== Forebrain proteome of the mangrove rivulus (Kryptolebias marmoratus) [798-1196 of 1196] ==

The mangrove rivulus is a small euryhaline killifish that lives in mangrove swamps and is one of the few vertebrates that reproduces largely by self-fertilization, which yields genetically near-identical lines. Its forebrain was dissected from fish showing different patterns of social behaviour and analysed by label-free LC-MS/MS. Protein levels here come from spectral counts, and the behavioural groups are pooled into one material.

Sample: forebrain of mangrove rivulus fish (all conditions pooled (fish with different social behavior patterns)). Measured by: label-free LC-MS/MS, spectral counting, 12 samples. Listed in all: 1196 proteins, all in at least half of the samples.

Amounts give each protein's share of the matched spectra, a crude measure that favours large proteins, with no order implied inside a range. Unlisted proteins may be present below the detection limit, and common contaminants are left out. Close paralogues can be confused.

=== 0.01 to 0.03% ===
XP_017259274.1 (selenium-binding protein 1); XP_017259286.1 (high mobility group protein B2 isoform X3); XP_017259365.1 (glutamate receptor U1-like); XP_017259679.1 (microtubule-associated proteins 1A/1B light chain 3A); XP_017259705.1 (complement C3-like, partial); XP_017259782.1 (carbonic anhydrase-like); XP_017259886.1 (homer protein homolog 2, partial); XP_017259977.1 (copine-7); XP_017260281.1 (serine/arginine-rich splicing factor 4-like isoform X1); XP_017260379.1 (laminin subunit gamma-1, partial); XP_017261036.1 (calumenin-B); XP_017261494.1 (talin-2 isoform X6); XP_017261771.1 (carbonic anhydrase 1-like); XP_017261915.1 (glycine--tRNA ligase); XP_017262104.1; XP_017262255.1 (wiskott-Aldrich syndrome protein family member 3); XP_017262330.1 (fumarate hydratase, mitochondrial); XP_017262586.1 (mitochondrial import inner membrane translocase subunit Tim13); XP_017262653.1 (constitutive coactivator of PPAR-gamma-like protein 2); XP_017262753.1 (guanine nucleotide-binding protein G(q) subunit alpha-like isoform X1); XP_017263811.1.
XP_017264354.1 (carboxypeptidase E); XP_017264659.1 (tumor protein D53 isoform X5); XP_017264686.1 (atypical kinase ADCK3, mitochondrial); XP_017264749.1; XP_017265301.1 (proteasome subunit alpha type-2); XP_017265305.1 (eukaryotic translation initiation factor 3 subunit H); XP_017265373.1 (heat shock 70 kDa protein 4L); XP_017265613.1 (NADH dehydrogenase [ubiquinone] 1 alpha subcomplex subunit 10, mitochondrial); XP_017265654.1 (ubiquitin carboxyl-terminal hydrolase isozyme L3); XP_017265660.1 (histone-binding protein RBBP4); XP_017266007.1 (actin-related protein 2/3 complex subunit 3); XP_017266305.1 (adenylate kinase isoenzyme 5); XP_017266572.1 (60S ribosomal protein L13a); XP_017266615.1 (transcription elongation factor A protein 1 isoform X1); XP_017266713.1 (galectin-related protein B-like); XP_017266842.1 (cAMP-dependent protein kinase type II-alpha regulatory subunit-like); XP_017266879.1 (SLIT-ROBO Rho GTPase-activating protein 3-like isoform X2); XP_017267019.1; XP_017267290.1 (neuroendocrine protein 7B2); XP_017267393.1; XP_017267533.1 (acetyl-CoA acetyltransferase, cytosolic).
XP_017267618.1 (synaptosomal-associated protein 29); XP_017268087.1 (neuroligin-2-like); XP_017268143.1; XP_017268419.1 (fatty acid-binding protein, brain-like); XP_017269009.1; XP_017269274.1 (neurofilament heavy polypeptide); XP_017269352.1 (coronin-1C); XP_017269444.1 (squamous cell carcinoma antigen recognized by T-cells 3); XP_017269741.1 (ena/VASP-like protein isoform X1); XP_017269854.1; XP_017269884.1 (pyruvate carboxylase, mitochondrial); XP_017270183.1; XP_017270329.1 (plexin-A4); XP_017270420.1 (F-actin-capping protein subunit alpha-1); XP_017270831.1 (valine--tRNA ligase); XP_017270945.1 (tubulin beta chain); XP_017270991.1 (60S ribosomal protein L18); XP_017271096.1 (adaptin ear-binding coat-associated protein 1-like isoform X1); XP_017271126.1 (glycogen synthase kinase-3 alpha); XP_017271286.1; XP_017271475.1 (transforming protein RhoA).
XP_017271505.1 (succinate dehydrogenase [ubiquinone] iron-sulfur subunit, mitochondrial-like); XP_017271526.1 (myosin light polypeptide 6-like); XP_017271997.1 (thioredoxin, mitochondrial); XP_017272011.1 (fascin); XP_017272179.1 (casein kinase I); XP_017272736.1 (U5 small nuclear ribonucleoprotein 200 kDa helicase); XP_017273004.1 (electron transfer flavoprotein-ubiquinone oxidoreductase, mitochondrial); XP_017273028.1 (serine/arginine-rich splicing factor 5); XP_017273340.1 (galectin-3-like); XP_017273454.1 (ubiquitin-fold modifier 1); XP_017273704.1; XP_017274127.1 (RNA-binding protein 25-like); XP_017274156.1; XP_017274197.1 (unconventional myosin-Va isoform X7); XP_017274205.1 (cAMP-regulated phosphoprotein 19); XP_017274631.1 (partner of Y14 and mago); XP_017274653.1; XP_017274704.1 (neurofilament medium polypeptide-like isoform X2); XP_017274807.1 (nucleobindin-2-like); XP_017274873.1; XP_017274876.1.
XP_017274899.1 (ATP-dependent RNA helicase DDX42); XP_017274923.1 (proline-rich AKT1 substrate 1); XP_017275057.1 (V-type proton ATPase subunit C 1-A isoform X1); XP_017275159.1 (prefoldin subunit 6); XP_017275646.1 (peroxiredoxin-1); XP_017275708.1 (plasminogen activator inhibitor 1 RNA-binding protein-like); XP_017275957.1 (disks large homolog 1 isoform X9); XP_017276001.1 (N(G),N(G)-dimethylarginine dimethylaminohydrolase 1 isoform X1); XP_017276267.1 (serine/arginine repetitive matrix protein 2-like); XP_017276321.1 (microtubule-associated protein 4-like isoform X6); XP_017276423.1 (60S acidic ribosomal protein P1); XP_017276510.1; XP_017276516.1; XP_017276523.1 (hippocalcin-like protein 4); XP_017276566.1 (NADH dehydrogenase [ubiquinone] flavoprotein 3, mitochondrial); XP_017276661.1 (cyclic AMP-responsive element-binding protein 1-like); XP_017276913.1 (HIV Tat-specific factor 1); XP_017277123.1; XP_017277174.1; XP_017277362.1 (ras-related C3 botulinum toxin substrate 1); XP_017277413.1 (parvalbumin beta-like).
XP_017277447.1 (protein phosphatase 1 regulatory subunit 29-like); XP_017277592.1 (carbonic anhydrase-related protein); XP_017277679.1 (splicing factor 3A subunit 2); XP_017277717.1; XP_017277818.1; XP_017277875.1 (proteasome subunit alpha type-7); XP_017278008.1; XP_017278277.1 (MICOS complex subunit mic25a-like); XP_017278304.1 (ubiquitin-associated protein 2 isoform X1); XP_017278353.1 (glutaredoxin-1-like); XP_017278437.1 (ubiquitin-conjugating enzyme E2 N); XP_017278459.1; XP_017278726.1 (A-kinase anchor protein 12 isoform X2); XP_017279110.1 (neuroplastin isoform X1); XP_017279721.1 (hyaluronan-binding protein 2); XP_017279779.1 (uncharacterized protein LOC108240662); XP_017279901.1 (D-3-phosphoglycerate dehydrogenase); XP_017280221.1; XP_017280324.1; XP_017280337.1 (protein NDRG1-like isoform X1); XP_017280394.1.
XP_017280428.1 (U4/U6 small nuclear ribonucleoprotein Prp3); XP_017280547.1 (protein transport protein Sec61 subunit beta); XP_017280565.1 (phosphatidylinositol 4-phosphate 5-kinase type-1 alpha-like isoform X2); XP_017280633.1 (dolichyl-diphosphooligosaccharide--protein glycosyltransferase subunit 1); XP_017281359.1 (pumilio homolog 1 isoform X3); XP_017281472.1 (LOW QUALITY PROTEIN: arf-GAP with GTPase, ANK repeat and PH domain-containing protein 3-like); XP_017281500.1 (programmed cell death 6-interacting protein isoform X2); XP_017281504.1 (guanylate kinase); XP_017281568.1 (microtubule-associated protein RP/EB family member 2 isoform X1); XP_017281713.1 (arf-GAP domain and FG repeat-containing protein 1-like); XP_017281856.1 (rab GDP dissociation inhibitor beta-like); XP_017281997.1 (heat shock cognate 71 kDa protein-like); XP_017282195.1; XP_017282280.1 (nucleolar protein 58 isoform X1); XP_017282483.1 (LOW QUALITY PROTEIN: coiled-coil domain-containing protein 6); XP_017282645.1 (protocadherin alpha-C2-like isoform X1); XP_017283063.1 (adaptin ear-binding coat-associated protein 1-like); XP_017283113.1 (uncharacterized protein LOC108242656); XP_017283523.1 (serine/threonine-protein phosphatase 2A 56 kDa regulatory subunit beta isoform); XP_017283694.1; XP_017283752.1 (protocadherin gamma-C5-like isoform X2).
XP_017284266.1 (uncharacterized protein KIAA1211 homolog); XP_017284467.1 (sperm surface protein Sp17); XP_017284559.1 (amine oxidase [flavin-containing] B); XP_017284568.1; XP_017284625.1 (complement factor H); XP_017285816.1 (calcium/calmodulin-dependent protein kinase type II delta 1 chain isoform X2); XP_017286070.1 (protein NDRG3 isoform X2); XP_017286230.1 (cytochrome b-c1 complex subunit 6, mitochondrial-like); XP_017286259.1; XP_017286400.1 (structural maintenance of chromosomes protein 1A); XP_017286519.1 (actin-related protein 2/3 complex subunit 1A); XP_017287135.1 (N-chimaerin); XP_017287471.1 (serine/threonine-protein kinase PAK 3 isoform X1); XP_017287630.1; XP_017287961.1 (galectin-related protein isoform X1); XP_017288445.1 (60S ribosomal protein L35); XP_017288500.1 (peptidyl-prolyl cis-trans isomerase NIMA-interacting 4); XP_017288669.1 (thioredoxin); XP_017288980.1 (syntenin-1-like); XP_017289264.1 (T-complex protein 1 subunit delta); XP_017289518.1 (peptidyl-glycine alpha-amidating monooxygenase).
XP_017289782.1 (non-specific lipid-transfer protein-like); XP_017289823.1 (LRRN4 C-terminal-like protein); XP_017290014.1 (rRNA 2'-O-methyltransferase fibrillarin); XP_017290052.1 (eukaryotic translation initiation factor 5B isoform X1); XP_017290085.1 (proteasome subunit alpha type-5); XP_017290138.1 (calretinin-like); XP_017290434.1 (26S proteasome non-ATPase regulatory subunit 11A); XP_017290851.1; XP_017291299.1; XP_017291941.1 (TSC22 domain family protein 1 isoform X1); XP_017292099.1 (disabled homolog 2-interacting protein-like isoform X2); XP_017292143.1 (splicing factor 3A subunit 3); XP_017292260.1; XP_017292533.1 (transcription factor A, mitochondrial); XP_017292550.1 (ubiquitin-conjugating enzyme E2 L3); XP_017292731.1; XP_017292883.1; XP_017293162.1 (protein transport protein Sec23A); XP_017293256.1 (probable ATP-dependent RNA helicase DDX5); XP_017293545.1; XP_017293568.1 (SRC kinase signaling inhibitor 1-like isoform X1).
XP_017293596.1; XP_017293720.1 (prefoldin subunit 2); XP_017293946.1 (cocaine- and amphetamine-regulated transcript protein-like); XP_017294456.1 (vigilin-like); XP_017294503.1 (eukaryotic translation initiation factor 5A-2); XP_017294546.1; XP_017294820.1 (U1 small nuclear ribonucleoprotein 70 kDa); XP_017294950.1 (creatine kinase M-type); XP_017295176.1 (putative oxidoreductase GLYR1 isoform X1); XP_017295658.1; XP_017295756.1 (apolipoprotein A-IV-like); XP_017295772.1 (protocadherin-9-like); XP_017295778.1 (nuclear ubiquitous casein and cyclin-dependent kinase substrate 1); XP_017296079.1 (MAP7 domain-containing protein 2-like isoform X7); XP_017296138.1 (PH and SEC7 domain-containing protein 1-like); XP_017296355.1 (26S proteasome non-ATPase regulatory subunit 3); XP_017296445.1 (prefoldin subunit 1); XP_017296610.1 (ADP-ribosylation factor GTPase-activating protein 2 isoform X4); XP_017296750.1 (nuclear pore complex protein Nup98-Nup96 isoform X2); XP_017296771.1 (gamma-aminobutyric acid receptor-associated protein-like 2); XP_017296924.1 (40S ribosomal protein S18).
XP_017297168.1 (enhancer of mRNA-decapping protein 4); XP_017297245.1 (tight junction protein ZO-1-like isoform X8); XP_017297349.1 (serine/threonine-protein phosphatase 2A 56 kDa regulatory subunit epsilon isoform isoform X1); XP_017297402.1 (U2 small nuclear ribonucleoprotein A'); XP_017297675.1 (protein S100-B).

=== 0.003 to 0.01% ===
XP_017259378.1 (ras-related protein ORAB-1); XP_017259592.1 (60S ribosomal protein L18a); XP_017260096.1 (tubulin alpha-1C chain-like); XP_017260332.1 (complexin-2); XP_017260474.1 (prohibitin-2-like, partial); XP_017260544.1 (abl interactor 2-like, partial); XP_017260727.1; XP_017260784.1 (profilin-1-like); XP_017260931.1 (coagulation factor VII-like).
XP_017260968.1; XP_017261552.1; XP_017261756.1 (corticoliberin); XP_017261934.1 (thiosulfate sulfurtransferase/rhodanese-like domain-containing protein 1); XP_017262094.1; XP_017262175.1; XP_017263110.1 (E3 ubiquitin-protein ligase UHRF2); XP_017263268.1; XP_017263605.1 (protein ABHD14B).
XP_017264609.1 (band 4.1-like protein 2 isoform X9); XP_017264752.1 (26S protease regulatory subunit 4); XP_017264785.1; XP_017264861.1 (proteasomal ubiquitin receptor ADRM1); XP_017264977.1; XP_017265069.1; XP_017265085.1; XP_017265257.1 (prickle-like protein 2); XP_017265791.1 (glycogen synthase kinase-3 beta isoform X1).
XP_017266433.1 (calreticulin-like); XP_017266531.1 (far upstream element-binding protein 1 isoform X1); XP_017266753.1; XP_017266819.1 (rho-related GTP-binding protein RhoA-B); XP_017267126.1 (laminin subunit beta-1-like); XP_017267205.1 (ADP-ribosylation factor GTPase-activating protein 3 isoform X2); XP_017267448.1 (heat shock protein HSP 90-beta); XP_017267539.1 (V-type proton ATPase subunit D); XP_017267822.1 (betaine--homocysteine S-methyltransferase 1).
XP_017267931.1 (septin-2); XP_017268036.1 (flotillin-2 isoform X1); XP_017268272.1 (cystatin-like); XP_017268480.1 (O-acetyl-ADP-ribose deacetylase MACROD2 isoform X1); XP_017268787.1 (zinc finger Ran-binding domain-containing protein 2); XP_017268833.1 (U6 snRNA-associated Sm-like protein LSm4); XP_017268843.1 (LOW QUALITY PROTEIN: vitellogenin-1-like); XP_017268900.1 (protein phosphatase inhibitor 2 isoform X1); XP_017269025.1.
XP_017269308.1 (phosphatidylinositol 4,5-bisphosphate 5-phosphatase A-like); XP_017269319.1 (inorganic pyrophosphatase 2, mitochondrial isoform X1); XP_017269628.1 (SH3 domain-containing kinase-binding protein 1 isoform X1); XP_017269932.1 (ELAV-like protein 2 isoform X1); XP_017270325.1; XP_017270701.1 (pre-mRNA-processing factor 6); XP_017270911.1 (protein FAM131B); XP_017270966.1 (C-type natriuretic peptide 1-like); XP_017270973.1.
XP_017270976.1 (hydroxyacyl-coenzyme A dehydrogenase, mitochondrial); XP_017271319.1 (guanine nucleotide exchange factor MSS4); XP_017271380.1 (protein kinase C delta type); XP_017271442.1 (SLIT-ROBO Rho GTPase-activating protein 2 isoform X1); XP_017271455.1; XP_017271489.1 (SWI/SNF complex subunit SMARCC2 isoform X1); XP_017271755.1 (probable ATP-dependent RNA helicase DDX6); XP_017271988.1; XP_017272022.1 (microtubule-associated protein 1S-like).
XP_017272123.1 (postacrosomal sheath WW domain-binding protein); XP_017272205.1; XP_017272220.1 (protein kinase C beta type isoform X1); XP_017272356.1 (40S ribosomal protein S15a); XP_017272474.1; XP_017272598.1 (ubiquitin-like protein 4A); XP_017272948.1; XP_017273073.1; XP_017273302.1 (charged multivesicular body protein 4b).
XP_017273423.1 (transcriptional activator protein Pur-alpha-like); XP_017273663.1 (complement factor B-like); XP_017273738.1 (hemoglobin subunit beta-1-like); XP_017273996.1; XP_017274249.1 (cathepsin B-like); XP_017274810.1 (glycylpeptide N-tetradecanoyltransferase 1); XP_017274875.1 (NADH dehydrogenase [ubiquinone] flavoprotein 1, mitochondrial); XP_017274927.1 (forkhead box protein K2-like); XP_017274939.1 (liprin-alpha-3-like isoform X1).
XP_017274985.1; XP_017275083.1; XP_017275295.1 (MICOS complex subunit MIC27); XP_017275341.1 (calcium signal-modulating cyclophilin ligand); XP_017275499.1; XP_017275510.1 (small nuclear ribonucleoprotein Sm D2); XP_017275631.1; XP_017275763.1; XP_017275788.1.
XP_017275998.1 (nucleoprotein TPR); XP_017276628.1 (inactive phospholipase C-like protein 1); XP_017276834.1; XP_017277073.1; XP_017277246.1 (cytoplasmic phosphatidylinositol transfer protein 1-like); XP_017277714.1 (calcium-binding mitochondrial carrier protein Aralar1-like isoform X1); XP_017278149.1 (B-cell CLL/lymphoma 9 protein); XP_017278249.1 (60S acidic ribosomal protein P0); XP_017278306.1 (nucleolar protein 56).
XP_017278410.1 (keratin, type I cytoskeletal 18-like); XP_017278960.1 (sodium/potassium-transporting ATPase subunit beta-1); XP_017279260.1; XP_017279341.1 (TSC22 domain family protein 1-like isoform X1); XP_017279361.1; XP_017279550.1 (C-terminal-binding protein 1-like isoform X1); XP_017279847.1 (nidogen-1); XP_017279925.1; XP_017280212.1 (tubulin-folding cofactor B).
XP_017280502.1 (disintegrin and metalloproteinase domain-containing protein 22 isoform X1); XP_017280622.1; XP_017280740.1 (nuclear distribution protein nudE-like 1); XP_017280778.1 (BTB/POZ domain-containing protein 17-like); XP_017280891.1 (PDZ domain-containing protein GIPC1); XP_017281147.1; XP_017281309.1 (far upstream element-binding protein 3-like isoform X5); XP_017281533.1 (protein ELFN1-like); XP_017281537.1.
XP_017281860.1 (sodium/potassium-transporting ATPase subunit beta-233-like); XP_017282356.1; XP_017282622.1 (survival of motor neuron-related-splicing factor 30); XP_017282772.1; XP_017282851.1; XP_017283017.1 (40S ribosomal protein S24 isoform X1); XP_017283064.1 (flotillin-1); XP_017283510.1; XP_017283559.1 (ADP-ribose pyrophosphatase, mitochondrial isoform X1).
XP_017283856.1; XP_017284123.1 (thrombospondin type-1 domain-containing protein 7A isoform X1); XP_017284297.1; XP_017284787.1 (hsp90 co-chaperone Cdc37); XP_017285269.1 (copper transport protein ATOX1); XP_017285569.1 (ATP-dependent RNA helicase DDX3X-like isoform X3); XP_017285654.1 (mitogen-activated protein kinase kinase kinase kinase 4 isoform X5); XP_017286423.1 (actin-related protein 2); XP_017286433.1.
XP_017286493.1; XP_017286798.1 (succinyl-CoA:3-ketoacid coenzyme A transferase 1, mitochondrial); XP_017286976.1 (copine-1); XP_017287072.1; XP_017288073.1 (splicing factor 45); XP_017288509.1 (60S ribosomal protein L26-like 1); XP_017288550.1 (signal recognition particle 19 kDa protein); XP_017289170.1 (uncharacterized protein LOC108246240 isoform X1); XP_017289469.1 (serine/threonine-protein phosphatase 2B catalytic subunit alpha isoform-like isoform X3).
XP_017289538.1 (diacylglycerol kinase eta-like isoform X1); XP_017289543.1 (synaptic vesicle membrane protein VAT-1 homolog); XP_017289648.1 (adapter molecule crk); XP_017289887.1 (cytosolic non-specific dipeptidase-like); XP_017290370.1 (60S ribosomal protein L38); XP_017290735.1 (calcium/calmodulin-dependent protein kinase type II delta 2 chain isoform X8); XP_017290752.1 (ribose-5-phosphate isomerase); XP_017290758.1; XP_017290946.1 (protein bassoon-like isoform X3).
XP_017290961.1 (dual specificity protein phosphatase 3); XP_017291772.1 (creatine kinase M-type); XP_017291844.1 (acyl-protein thioesterase 2); XP_017292000.1; XP_017292487.1 (tripartite motif-containing protein 2-like); XP_017292723.1; XP_017292824.1 (serine/threonine-protein kinase TAO2 isoform X2); XP_017293263.1 (2-oxoisovalerate dehydrogenase subunit alpha, mitochondrial); XP_017293474.1 (nuclear migration protein nudC).
XP_017293705.1 (NADH dehydrogenase [ubiquinone] 1 alpha subcomplex subunit 5); XP_017293789.1 (fructose-bisphosphate aldolase A); XP_017294336.1 (casein kinase I); XP_017294389.1; XP_017294504.1 (extracellular superoxide dismutase); XP_017294914.1 (complement factor I); XP_017295022.1 (microtubule-actin cross-linking factor 1-like, partial); XP_017295023.1; XP_017295476.1 (heterogeneous nuclear ribonucleoprotein Q isoform X1).
XP_017295551.1; XP_017295562.1; XP_017295579.1 (glutaredoxin-3); XP_017296005.1 (complement factor D-like); XP_017296155.1 (histone H1-like); XP_017296670.1; XP_017296911.1 (WAS/WASL-interacting protein family member 2-like isoform X4); XP_017296969.1 (RNA-binding protein Nova-1-like, partial); XP_017297109.1 (rho GDP-dissociation inhibitor 1-like, partial).
XP_017297229.1 (serine/threonine-protein kinase 10-like); XP_017297505.1; XP_017297524.1 (sodium/potassium-transporting ATPase subunit beta-2-like, partial); XP_017297644.1 (toll-interacting protein, partial).